mRpS14, 28S ribosomal protein S14, mitochondrial, Drosophila melanogaster

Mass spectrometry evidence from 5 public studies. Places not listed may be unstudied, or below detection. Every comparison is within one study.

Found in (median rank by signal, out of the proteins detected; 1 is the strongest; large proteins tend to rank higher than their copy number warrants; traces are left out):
larva; #780 of 5000 (1 study)
prepupa; #2000 of 6900 (1 study)
flight muscle; #1500 of 2200 (1 study)
testis; #3700 of 5700 (1 study)

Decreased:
dissected guts of adult male Drosophila melanogaster; P. entomophila infection (16 h) vs uninfected: 1.7-fold (n=5)
dissected guts of adult female Drosophila melanogaster; P. entomophila infection (16 h) vs uninfected: 2.2-fold (n=5)
whole third instar Drosophila melanogaster larvae; POLγ exonuclease-deficient mtDNA mutator vs tamas wild-type control: 2.5-fold (n=4)